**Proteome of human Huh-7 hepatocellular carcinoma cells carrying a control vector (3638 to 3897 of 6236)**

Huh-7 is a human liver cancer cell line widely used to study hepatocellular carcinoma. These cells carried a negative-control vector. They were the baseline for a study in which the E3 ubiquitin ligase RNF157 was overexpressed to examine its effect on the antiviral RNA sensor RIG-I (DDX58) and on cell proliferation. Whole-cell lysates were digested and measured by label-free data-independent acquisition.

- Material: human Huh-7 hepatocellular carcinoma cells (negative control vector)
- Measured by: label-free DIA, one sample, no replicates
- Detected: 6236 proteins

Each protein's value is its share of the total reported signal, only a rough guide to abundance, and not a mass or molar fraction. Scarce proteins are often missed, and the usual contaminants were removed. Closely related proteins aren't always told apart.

| symbol | name | abundance (ppm) |
| --- | --- | --- |
| MBTPS2 | Membrane-bound transcription factor site-2 protease | 34 |
| SCYL2 | SCY1-like protein 2 | 34 |
| MAPRE3 | Microtubule-associated protein RP/EB family member 3 | 34 |
| SPAG5 | Sperm-associated antigen 5 | 34 |
| CWC27 | Spliceosome-associated protein CWC27 homolog | 34 |
| RAB27A | Ras-related protein Rab-27A | 34 |
| FTL | Ferritin light chain | 34 |
| BPTF | Nucleosome-remodeling factor subunit BPTF | 34 |
| RPP14 | Ribonuclease P protein subunit p14 | 34 |
| AURKB | Aurora kinase B | 34 |
| MRPL17 | Large ribosomal subunit protein bL17m | 34 |
| ARHGEF10 | Rho guanine nucleotide exchange factor 10 | 34 |
| CD276 | CD276 antigen | 34 |
| SCPEP1 | Retinoid-inducible serine carboxypeptidase | 33 |
| NRF1 | Nuclear respiratory factor 1 | 33 |
| CORO7 | Coronin-7 | 33 |
| RNF170 | E3 ubiquitin-protein ligase RNF170 | 33 |
| CTSA | Lysosomal protective protein | 33 |
| MVP | Major vault protein | 33 |
| OTULINL | Inactive ubiquitin thioesterase OTULINL | 33 |
| FYTTD1 | UAP56-interacting factor | 33 |
| GPT2 | Alanine aminotransferase 2 | 33 |
| PDXP | Chronophin | 33 |
| MCAT | Malonyl-CoA-acyl carrier protein transacylase, mitochondrial | 33 |
| VPS26B | Vacuolar protein sorting-associated protein 26B | 33 |
| MAU2 | MAU2 chromatid cohesion factor homolog | 33 |
| STAU2 | Double-stranded RNA-binding protein Staufen homolog 2 | 33 |
| UPF3B | Regulator of nonsense transcripts 3B | 33 |
| HELZ2 | 3'-5' exoribonuclease HELZ2 | 33 |
| GOSR1 | Golgi SNAP receptor complex member 1 | 33 |
| HAUS6 | HAUS augmin-like complex subunit 6 | 33 |
| YIPF4 | Protein YIPF4 | 33 |
| MAPKAPK3 | MAP kinase-activated protein kinase 3 | 33 |
| LYSMD2 | LysM and putative peptidoglycan-binding domain-containing protein 2 | 33 |
| NUSAP1 | Nucleolar and spindle-associated protein 1 | 33 |
| MMUT | Methylmalonyl-CoA mutase, mitochondrial | 33 |
| CDC42BPB | Serine/threonine-protein kinase MRCK beta | 33 |
| MAX | Protein max | 33 |
| PM20D2 | Xaa-Arg dipeptidase | 33 |
| CHML | Rab proteins geranylgeranyltransferase component A 2 | 33 |
| SMPDL3B | Acid sphingomyelinase-like phosphodiesterase 3b | 33 |
| NME7 | Nucleoside diphosphate kinase homolog 7 | 33 |
| TRRAP | Transformation/transcription domain-associated protein | 33 |
| CLP1 | Polyribonucleotide 5'-hydroxyl-kinase Clp1 | 33 |
| BSCL2 | Seipin | 33 |
| NCDN | Neurochondrin | 33 |
| POLR1F | DNA-directed RNA polymerase I subunit RPA43 | 33 |
| HEATR5A | HEAT repeat-containing protein 5A | 33 |
| TEX30 | Testis-expressed protein 30 | 33 |
| TMEM223 | Transmembrane protein 223 | 33 |
| INTS1 | Integrator complex subunit 1 | 33 |
| EXOC6B | Exocyst complex component 6B | 33 |
| BMS1 | Ribosome biogenesis protein BMS1 homolog | 33 |
| LETMD1 | LETM1 domain-containing protein 1 | 33 |
| APTX | Aprataxin | 33 |
| SUN1 | SUN domain-containing protein 1 | 33 |
| TM9SF1 | Transmembrane 9 superfamily member 1 | 33 |
| SMAD4 | Mothers against decapentaplegic homolog 4 | 33 |
| TRIM11 | E3 ubiquitin-protein ligase TRIM11 | 33 |
| RANBP6 | Ran-binding protein 6 | 33 |
| NCBP3 | Nuclear cap-binding protein subunit 3 | 33 |
| PTPMT1 | Phosphatidylglycerophosphatase and protein-tyrosine phosphatase 1 | 33 |
| STK11IP | Serine/threonine-protein kinase 11-interacting protein | 32 |
| ISCA1 | Iron-sulfur cluster assembly 1 homolog, mitochondrial | 32 |
| BAX | Apoptosis regulator BAX | 32 |
| DHX40 | Probable ATP-dependent RNA helicase DHX40 | 32 |
| COX17 | Cytochrome c oxidase copper chaperone | 32 |
| STX12 | Syntaxin-12 | 32 |
| QPRT | Nicotinate-nucleotide pyrophosphorylase [carboxylating] | 32 |
| RIPK1 | Receptor-interacting serine/threonine-protein kinase 1 | 32 |
| NUBPL | Iron-sulfur cluster transfer protein NUBPL | 32 |
| CTDP1 | RNA polymerase II subunit A C-terminal domain phosphatase | 32 |
| ERAL1 | GTPase Era, mitochondrial | 32 |
| NDUFB7 | NADH dehydrogenase [ubiquinone] 1 beta subcomplex subunit 7 | 32 |
| GLMN | Glomulin | 32 |
| Q6ZSR9 | Uncharacterized protein FLJ45252 | 32 |
| WIPI2 | WD repeat domain phosphoinositide-interacting protein 2 | 32 |
| RHOD | Rho-related GTP-binding protein RhoD | 32 |
| FUNDC2 | FUN14 domain-containing protein 2 | 32 |
| VPS36 | Vacuolar protein-sorting-associated protein 36 | 32 |
| PRCP | Lysosomal Pro-X carboxypeptidase | 32 |
| ECD | Protein ecdysoneless homolog | 32 |
| SQLE | Squalene monooxygenase | 32 |
| RCOR3 | REST corepressor 3 | 32 |
| BOD1L1 | Biorientation of chromosomes in cell division protein 1-like 1 | 32 |
| NCKIPSD | NCK-interacting protein with SH3 domain | 32 |
| IGSF3 | Immunoglobulin superfamily member 3 | 32 |
| GSK3A | Glycogen synthase kinase-3 alpha | 32 |
| ERCC6L | DNA excision repair protein ERCC-6-like | 32 |
| CSNK1G3 | Casein kinase I isoform gamma-3 | 32 |
| SNIP1 | Smad nuclear-interacting protein 1 | 32 |
| OSBPL9 | Oxysterol-binding protein-related protein 9 | 32 |
| POLB | DNA polymerase beta | 32 |
| L2HGDH | L-2-hydroxyglutarate dehydrogenase, mitochondrial | 32 |
| VPS33A | Vacuolar protein sorting-associated protein 33A | 32 |
| IRF2BPL | Probable E3 ubiquitin-protein ligase IRF2BPL | 32 |
| NOL8 | Nucleolar protein 8 | 32 |
| CERT1 | Ceramide transfer protein | 32 |
| POLR3H | DNA-directed RNA polymerase III subunit RPC8 | 32 |
| WDR3 | WD repeat-containing protein 3 | 32 |
| TMEM192 | Transmembrane protein 192 | 32 |
| JADE3 | Protein Jade-3 | 32 |
| WASH3P/WASH2P | Putative WAS protein family homolog 3 | 32 |
| MORF4L1 | Mortality factor 4-like protein 1 | 32 |
| TGFB1 | Transforming growth factor beta-1 proprotein | 32 |
| VPS52 | Vacuolar protein sorting-associated protein 52 homolog | 32 |
| GPAA1 | GPI-anchor transamidase component GPAA1 | 32 |
| GCFC2 | Intron Large complex component GCFC2 | 32 |
| USE1 | Vesicle transport protein USE1 | 32 |
| GEMIN6 | Gem-associated protein 6 | 32 |
| ARAP1 | Arf-GAP with Rho-GAP domain, ANK repeat and PH domain-containing protein 1 | 32 |
| GIT1 | ARF GTPase-activating protein GIT1 | 32 |
| GTPBP10 | GTP-binding protein 10 | 32 |
| SPG7 | Mitochondrial inner membrane m-AAA protease component paraplegin | 32 |
| AFAP1 | Actin filament-associated protein 1 | 32 |
| APH1A | Gamma-secretase subunit APH-1A | 32 |
| FNDC3B | Fibronectin type III domain-containing protein 3B | 32 |
| ARHGEF5 | Rho guanine nucleotide exchange factor 5 | 32 |
| GTPBP1 | GTP-binding protein 1 | 32 |
| RXRB | Retinoic acid receptor RXR-beta | 32 |
| ARK2N | Protein ARK2N | 32 |
| RELCH | RAB11-binding protein RELCH | 32 |
| PRKAA2 | 5'-AMP-activated protein kinase catalytic subunit alpha-2 | 32 |
| TTYH3 | Protein tweety homolog 3 | 32 |
| CCDC170 | Coiled-coil domain-containing protein 170 | 32 |
| MRPS21 | Small ribosomal subunit protein bS21m | 32 |
| AKAP12 | A-kinase anchor protein 12 | 32 |
| FBXL20 | F-box/LRR-repeat protein 20 | 32 |
| POGLUT1 | Protein O-glucosyltransferase 1 | 32 |
| INA | Alpha-internexin | 32 |
| CORO2A | Coronin-2A | 32 |
| GMFB | Glia maturation factor beta | 32 |
| QDPR | Dihydropteridine reductase | 32 |
| MRPL40 | Large ribosomal subunit protein mL40 | 32 |
| SARS2 | Serine--tRNA ligase, mitochondrial | 31 |
| TARBP2 | RISC-loading complex subunit TARBP2 | 31 |
| HARS2 | Histidine--tRNA ligase, mitochondrial | 31 |
| SPECC1L | Cytospin-A | 31 |
| SLC35A4 | SLC35A4 upstream open reading frame protein | 31 |
| LEMD3 | Inner nuclear membrane protein Man1 | 31 |
| VAMP7 | Vesicle-associated membrane protein 7 | 31 |
| RPF1 | Ribosome production factor 1 | 31 |
| CAB39 | Calcium-binding protein 39 | 31 |
| CDK12 | Cyclin-dependent kinase 12 | 31 |
| NUDT9 | ADP-ribose pyrophosphatase, mitochondrial | 31 |
| SNUPN | Snurportin-1 | 31 |
| USP48 | Ubiquitin carboxyl-terminal hydrolase 48 | 31 |
| DLG3 | Disks large homolog 3 | 31 |
| SLC39A14 | Metal cation symporter ZIP14 | 31 |
| COQ9 | Ubiquinone biosynthesis protein COQ9, mitochondrial | 31 |
| SMYD3 | Histone-lysine N-methyltransferase SMYD3 | 31 |
| HYI | Putative hydroxypyruvate isomerase | 31 |
| SNF8 | Vacuolar-sorting protein SNF8 | 31 |
| APPL1 | DCC-interacting protein 13-alpha | 31 |
| CDC42BPA | Serine/threonine-protein kinase MRCK alpha | 31 |
| STAU1 | Double-stranded RNA-binding protein Staufen homolog 1 | 31 |
| EVPL | Envoplakin | 31 |
| CCDC59 | Thyroid transcription factor 1-associated protein 26 | 31 |
| ARFGEF2 | Brefeldin A-inhibited guanine nucleotide-exchange protein 2 | 31 |
| GLRX | Glutaredoxin-1 | 31 |
| HPS6 | BLOC-2 complex member HPS6 | 31 |
| SP100 | Nuclear autoantigen Sp-100 | 31 |
| MRPS24 | Small ribosomal subunit protein uS3m | 31 |
| NSMCE4A | Non-structural maintenance of chromosomes element 4 homolog A | 31 |
| SMARCA2 | SWI/SNF-related matrix-associated actin-dependent regulator of chromatin subfamily A member 2 | 31 |
| FBXL6 | F-box/LRR-repeat protein 6 | 31 |
| GINS3 | DNA replication complex GINS protein PSF3 | 31 |
| MIA2 | Melanoma inhibitory activity protein 2 | 31 |
| MIER1 | Mesoderm induction early response protein 1 | 31 |
| PLAUR | Urokinase plasminogen activator surface receptor | 31 |
| CEMIP2 | Cell surface hyaluronidase CEMIP2 | 31 |
| MADD | MAP kinase-activating death domain protein | 31 |
| CTSC | Dipeptidyl peptidase 1 | 31 |
| METTL2B | tRNA N(3)-cytidine methyltransferase METTL2B | 31 |
| DIAPH3 | Protein diaphanous homolog 3 | 31 |
| TRAF2 | TNF receptor-associated factor 2 | 31 |
| RALBP1 | RalA-binding protein 1 | 31 |
| MT-CO3 | Cytochrome c oxidase subunit 3 | 31 |
| CCPG1 | Cell cycle progression protein 1 | 31 |
| PTP4A2 | Protein tyrosine phosphatase type IVA 2 | 31 |
| POP7 | Ribonuclease P protein subunit p20 | 31 |
| MUC16 | Mucin-16 | 31 |
| IDH3G | Isocitrate dehydrogenase [NAD] subunit gamma, mitochondrial | 31 |
| FBXO30 | F-box only protein 30 | 31 |
| LTV1 | Protein LTV1 homolog | 31 |
| PPAN | Suppressor of SWI4 1 homolog | 31 |
| TSC22D2 | TSC22 domain family protein 2 | 31 |
| PPM1A | Protein phosphatase 1A | 31 |
| ATAD2 | ATPase family AAA domain-containing protein 2 | 31 |
| ZMYND8 | MYND-type zinc finger-containing chromatin reader ZMYND8 | 31 |
| HOOK3 | Protein Hook homolog 3 | 31 |
| CASP9 | Caspase-9 | 31 |
| TUBGCP4 | Gamma-tubulin complex component 4 | 31 |
| CTTNBP2NL | CTTNBP2 N-terminal-like protein | 31 |
| SLFN5 | Schlafen family member 5 | 31 |
| SGPP1 | Sphingosine-1-phosphate phosphatase 1 | 31 |
| MRPS11 | Small ribosomal subunit protein uS11m | 31 |
| ATRIP | ATR-interacting protein | 31 |
| UBAC1 | Ubiquitin-associated domain-containing protein 1 | 31 |
| RANGRF | Ran guanine nucleotide release factor | 31 |
| TAOK3 | Serine/threonine-protein kinase TAO3 | 31 |
| POLD2 | DNA polymerase delta subunit 2 | 31 |
| NFIA | Nuclear factor 1 A-type | 31 |
| FBN1 | Fibrillin-1 | 31 |
| TMEM9B | Transmembrane protein 9B | 31 |
| ARID4B | AT-rich interactive domain-containing protein 4B | 31 |
| SCAF1 | Splicing factor, arginine/serine-rich 19 | 31 |
| GMNN | Geminin | 30 |
| SCO2 | Protein SCO2 homolog, mitochondrial | 30 |
| MRPL32 | Large ribosomal subunit protein bL32m | 30 |
| NXT2/NXT1 | NTF2-related export protein 2 | 30 |
| BAIAP2L1 | BAR/IMD domain-containing adapter protein 2-like 1 | 30 |
| CLK3 | Dual specificity protein kinase CLK3 | 30 |
| DLGAP5 | Disks large-associated protein 5 | 30 |
| METTL5 | rRNA N(6)-adenosine-methyltransferase METTL5 | 30 |
| SLC44A2 | Choline transporter-like protein 2 | 30 |
| DCAF8 | DDB1- and CUL4-associated factor 8 | 30 |
| MYADM | Myeloid-associated differentiation marker | 30 |
| SPOUT1 | 28S rRNA (uridine-N(3))-methyltransferase | 30 |
| MED20 | Mediator of RNA polymerase II transcription subunit 20 | 30 |
| TOMM5 | Mitochondrial import receptor subunit TOM5 homolog | 30 |
| PTCD1 | Pentatricopeptide repeat-containing protein 1, mitochondrial | 30 |
| MIPEP | Mitochondrial intermediate peptidase | 30 |
| CENPF | Centromere protein F | 30 |
| ZW10 | Centromere/kinetochore protein zw10 homolog | 30 |
| PARD6B | Partitioning defective 6 homolog beta | 30 |
| LYPLAL1 | Lysophospholipase-like protein 1 | 30 |
| SPRYD7 | SPRY domain-containing protein 7 | 30 |
| ZWINT | Outer kinetochore KNL1 complex subunit ZWINT | 30 |
| PVR | Poliovirus receptor | 30 |
| IFRD1 | Interferon-related developmental regulator 1 | 30 |
| GALK2 | N-acetylgalactosamine kinase | 30 |
| GAN | Gigaxonin | 30 |
| C2CD5 | C2 domain-containing protein 5 | 30 |
| PHLDB1 | Pleckstrin homology-like domain family B member 1 | 30 |
| BACC1 | BPTF-associated chromatin complex component 1 | 30 |
| MGME1 | Mitochondrial genome maintenance exonuclease 1 | 30 |
| OSBPL8 | Oxysterol-binding protein-related protein 8 | 30 |
| FAM83D | Protein FAM83D | 30 |
| NT5C | 5'(3')-deoxyribonucleotidase, cytosolic type | 30 |
| CDH2 | Cadherin-2 | 30 |
| POGLUT3 | Protein O-glucosyltransferase 3 | 30 |
| PLCD3 | 1-phosphatidylinositol 4,5-bisphosphate phosphodiesterase delta-3 | 30 |
| XXYLT1 | Xyloside xylosyltransferase 1 | 30 |
| VPS13B | Intermembrane lipid transfer protein VPS13B | 30 |
| JAK1 | Tyrosine-protein kinase JAK1 | 30 |
| RPP30 | Ribonuclease P protein subunit p30 | 30 |
| SREK1 | Splicing regulatory glutamine/lysine-rich protein 1 | 30 |
| PPP2R5A | Serine/threonine-protein phosphatase 2A 56 kDa regulatory subunit alpha isoform | 30 |
| MED1 | Mediator of RNA polymerase II transcription subunit 1 | 30 |
| PARP9 | Protein mono-ADP-ribosyltransferase PARP9 | 30 |
| PEX14 | Peroxisomal membrane protein PEX14 | 30 |
| COMT | Catechol O-methyltransferase | 30 |
| LMCD1 | LIM and cysteine-rich domains protein 1 | 30 |
| ULBP2 | UL16-binding protein 2 | 30 |
| TEX264 | Testis-expressed protein 264 | 30 |
| GSDMD | Gasdermin-D | 30 |
| SMG8 | Nonsense-mediated mRNA decay factor SMG8 | 30 |
| CMC1 | COX assembly mitochondrial protein homolog | 30 |
| MSRB3 | Methionine-R-sulfoxide reductase B3 | 30 |